**Colon metabolites in untreated Acod1-deficient versus wild-type mice**

Colon pieces from untreated C57BL/6 mice lacking aconitate decarboxylase 1 (Acod1) were compared with those from wild-type mice using a targeted polar metabolite panel. Acod1 converts cis-aconitate to itaconate, a metabolite produced mostly by activated macrophages that restrains inflammation, so little Acod1 activity is expected in a healthy colon.

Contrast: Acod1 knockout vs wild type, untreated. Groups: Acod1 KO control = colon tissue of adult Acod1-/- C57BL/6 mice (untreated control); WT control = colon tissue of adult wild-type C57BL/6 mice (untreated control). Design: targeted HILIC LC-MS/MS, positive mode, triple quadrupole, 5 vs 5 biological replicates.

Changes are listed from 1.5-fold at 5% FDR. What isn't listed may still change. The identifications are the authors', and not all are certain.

Of 36 compounds tested, 1 was higher and none lower in “Acod1 KO control” than in “WT control”.

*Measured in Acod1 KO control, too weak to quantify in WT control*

| Molecule | Replicates detected |
| --- | --- |
| Histamine | 5/5 |

Histamine is detected in Acod1-deficient colon but not in wild-type colon. This may partly reflect the detection limit and not a large biological difference.